Glycine max LOC100815506, Nop domain-containing protein

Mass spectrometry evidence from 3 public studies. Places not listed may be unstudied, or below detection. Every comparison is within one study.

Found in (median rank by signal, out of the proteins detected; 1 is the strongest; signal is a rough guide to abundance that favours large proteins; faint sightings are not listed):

radicle  rank 260 of 3100 (1 study)
root  rank 1500 of 5500 (1 study)
alternative protein food  rank 1700 of 4300 (1 study)

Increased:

flooding (2 days) vs non-flooded, in wild type — roots including hypocotyl of 4-day-old soybean seedlings, cultivar Enrei — 1.7× (n=3)
flooding (2 days) vs non-flooded, in mutant line — roots including hypocotyl of 4-day-old soybean seedlings, flooding-tolerant mutant line — 1.6× (n=3)